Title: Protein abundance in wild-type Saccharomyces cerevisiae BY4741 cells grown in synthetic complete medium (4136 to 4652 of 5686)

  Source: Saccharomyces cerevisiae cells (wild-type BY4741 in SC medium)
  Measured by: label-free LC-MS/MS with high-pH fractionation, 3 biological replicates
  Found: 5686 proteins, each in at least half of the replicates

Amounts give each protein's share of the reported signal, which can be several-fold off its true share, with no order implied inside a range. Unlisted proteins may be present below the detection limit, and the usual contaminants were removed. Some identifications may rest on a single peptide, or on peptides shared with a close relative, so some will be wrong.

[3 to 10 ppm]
  AAC1_2
  ADK2
  AEP1
  AEP2
  AFT1
  AGC1
  AGE1
  AGP2
  AHC1
  AIM32
  ALD4
  APC5
  APL6
  APM4
  ARG2
  ARO10_2
  ATF1
  ATG19
  ATG20
  ATG22
  ATG23_1
  ATG34
  ATG7
  ATG8
  ATP23
  AVL9
  AXL2
  BCH2
  BDP1
  BET5
  BIG1
  BIO4
  BLI1
  BMT6
  BNR1
  BOL1_1
  BRN1
  BRR6
  BUD2_2
  BYE1
  C1Q_05061
  CAB3
  CAF130
  CAN1
  CAT2
  CBF2
  CBS2
  CDC34
  CDD1
  CEM1_2
  CHS6
  CIN2
  CLD1_2
  CLF1
  COA4
  COQ3
  COS1
  CPD1
  CPP1
  CRH1
  CRZ1
  CSM1
  CTF8
  CTI6
  CTO1
  CTR1
  CUL3
  CWC21
  CYB2
  DAD1
  DAM1
  DAS1
  DBP1
  DBP6
  DBR1
  DCC1
  DCD1
  DCN1
  DCR2
  DHR2_2
  DIG2
  DOC1
  DPB11
  DPH6_2
  DRN1
  DYN1
  EAF5
  ECM30
  EFM3
  EFM3_1
  EMP46
  EMP70_2
  ENA2
  EOS1
  ESA1
  EXO70
  FAP1
  FAP1_2
  FAR11_2
  FCF1
  FET4
  FHL1
  FMP30
  FMP45
  FMP48
  FMS1
  FOB1
  FPK1
  FPS1
  FRQ1
  FUN30
  FYV8
  GAL11
  GAP1
  GAS5
  GAT1
  GCD1
  GCR2_2
  GIC2
  GID7
  GID8
  GIP4
  GNT1
  GPC1
  GPG1
  GPI18_2
  GRS66_001640
  GRS66_003203
  GRS66_006891
  GRS66_009429
  GRS66_009627
  GUF1
  GUT1
  GZF3
  HAP2
  HAP5
  HDA2_2
  HEL1
  HOS1_2
  HOS2
  HRD1
  HUA2
  HXT5
  IES5
  IES6
  IGD1
  IMG2
  IMP1
  INO2
  IOC4
  IRA2
  ISA2
  ISU1
  ITC1
  JEM1
  K7_ARO9
  K7_PAC11
  KEL3
  KNH1
  LAA2
  LAS1
  LCB5
  LDB7
  LEA1
  LEA1_2
  LGE1
  LIN1
  LOT5
  LOT6
  LSB5
  LSM8_1
  LYS14
  MAK11_1
  MAK16
  MCP1
  MDM35
  MEC1
  MED1
  MED2
  MED7
  MED8
  MEF2
  MFM1
  MGA2
  MIA40
  MIA40_1
  MID2
  MIL1
  MKC7
  MNR2
  MNT2
  MOB2
  MOD5
  MOH1
  MPA43
  MPE1
  MPH1
  MPT5
  MRP10
  MRPL37
  MRPL39
  MRPS12
  MRPS8
  MRX1
  MRX10
  MRX7
  MRX9
  MSB1
  MSE1
  MSM1
  MSN4
  MSN4_2
  MSY1
  MTC5
  MTF1_2
  MTG2
  MUD2
  MUK1
  MUM2
  NAM2
  NAT3
  NCS6
  NDC80
  NGL1
  NIT2
  NNF2_2
  NOP19
  NPR2
  NSE4
  NUR1
  OAF1
  OCA6
  OGG1
  OKP1
  OPY1
  ORC4
  OSM1
  OST5
  PAN2
  PCD1
  PET112
  PET127
  PET54
  PET8
  PEX17
  PEX29
  PEX8
  PFF1
  PFS2
  PHO4
  PHS1
  PIP2
  PLP1
  PMA2
  PNS1
  PNT1
  POC4
  POL12
  POP4
  POP5
  POR2
  PPE1
  PRK1
  PRP31
  PRP42
  PSF2
  PTP3
  PUF2
  QRI7
  RAD5
  RAD59
  RCN1
  RCR1
  RCR2
  RGT1
  RHB1
  RIM15
  RKM5
  RMD1
  RNH202
  RNH203
  RNY1
  RPL5
  RPM2_2
  RPO31
  RPS0B
  RQC2
  RRI1
  RSA1
  RSM22
  RTC1
  RTG3
  RTT101
  RTT109
  SAY1
  SB GZF3
  SBE22
  SCRG_04048
  SCRG_04143
  SCS3
  SCW10
  SDH4
  SEC20
  SEC63
  SEF1
  SEG2
  SFL1
  SIP1
  SIP2
  SLM5
  SMF2
  SNF12
  SNU23
  SNU71
  SPC24
  SPC34
  SPC97
  SPP41_2
  SPT23
  SPT7
  SPT7_2
  SRL2
  SSA3
  SSH4
  STE5
  STU2
  SUR1
  SWA2
  SWC5
  SWI4
  SWI6_2
  SWP82
  SWS2
  SYF1
  SYM1
  TAF3
  TAF8
  TBS1
  TEX1
  TFC1
  TFC8
  THP3
  TIM22
  TOM1
  TOM5
  TPC1_2
  TRI1
  TRM12
  TRM13
  TRS65
  UBP10
  UBP8
  UBP9
  UGX2
  UPC2
  VAM3
  VHT1
  VID28_3
  VIN7_0559
  VIN7_10354
  VIN7_10400
  VIN7_10554
  VIN7_2405
  VIN7_4932
  VIN7_5174
  VIN7_5566
  VIN7_5876
  VIN7_5915
  VIN7_6425
  VIN7_6545
  VIN7_6600
  VIN7_6799
  VIN7_7371
  VIN7_7812
  VIN7_8015
  VIN7_8120
  VIN7_8323
  VIN7_8626
  VIN7_8798
  VIN7_9039
  VIN7_9135
  VIN7_9400
  VIN7_9690
  VIN7_9883
  VIN7_9980
  VMA16
  VPS51
  VPS9
  VTC5
  WHI5
  XDJ1
  YAE1
  YAF9
  YAT2
  YBL086C
  YBR071W
  YBR225W
  YCG1
  YCR023C
  YDL183C
  YDR115W
  YDR131C
  YDR286C
  YDR381C-A
  YDR444W
  YEL073C
  YER121W
  YFH7
  YGR067C
  YGR126W
  YGR283C
  YHL018W
  YHR097C
  YIH1
  YIL077C
  YJR015W
  YKL100C
  YLR149C
  YLR413W
  YML119W
  YMR124W
  YMR206W
  YNL193W
  YNL194C
  YNR064C
  YOR238W
  YPK3
  YPL109C
  YPL113C
  ZRG17
  ZRG8

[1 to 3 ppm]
  AEP3
  ATG3
  BI4
  BTS1
  CIP1
  COG6_2
  CSM3
  CWC22
  CYC2
  CYK3
  DEP1
  DIE2
  DYN3
  EAF6
  ECM2
  EFM2
  ERD2
  FIN1
  FZF1
  GEP7
  GIS3
  GRS66_003593
  GYL1_2
  GYP8
  HSP33
  IES2
  IMA3
  INA22
  JIP5
  LST4
  LST7
  MED10
  MET16
  MHT1
  MMR1
  MMT2
  MPC1
  MRX3
  OPT1
  PCL8_2
  PET117
  PHM8
  PHO87
  PIB1
  PRM9/YAR031w
  PRP16
  PUS6
  RAV1_1
  RIM8
  RIO2
  RMD5
  RNH201
  RPH1
  RSE1
  RSF2
  SBH1
  SMC5
  SNF6
  SPC105
  SPT3
  SSF1
  SSL2
  SWM1
  SYF2
  TOS7
  TUB4_2
  UBR2
  UBX3
  UTP5
  VID30
  VIN7_4046
  VIN7_6507
  VIN7_8631
  VIN7_8754
  VIN7_9702
  VIN7_9799
  VPS15
  VPS5_2
  YAP3
  YAT1_1
  YBL059W
  YDR461C-A
  YDR514C
  YKL023W
  YOR296W
  YTP1